== Homo sapiens IGHV4-31 Immunoglobulin heavy variable 4-31 ==

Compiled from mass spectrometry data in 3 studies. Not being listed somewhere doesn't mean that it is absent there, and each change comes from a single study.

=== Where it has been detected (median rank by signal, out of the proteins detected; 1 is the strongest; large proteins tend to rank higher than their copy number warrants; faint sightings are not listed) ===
carotid atherosclerotic plaque | no. 2500 of 4400 (1 study)

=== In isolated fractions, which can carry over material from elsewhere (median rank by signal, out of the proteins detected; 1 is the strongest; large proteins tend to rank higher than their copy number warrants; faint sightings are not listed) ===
glomerulus, extracellular matrix-enriched fraction | no. 75 of 1100 (1 study)

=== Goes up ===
3 months postpartum vs third trimester of pregnancy, in serum from mothers in a mother-infant cohort: 1.6-fold (n=22)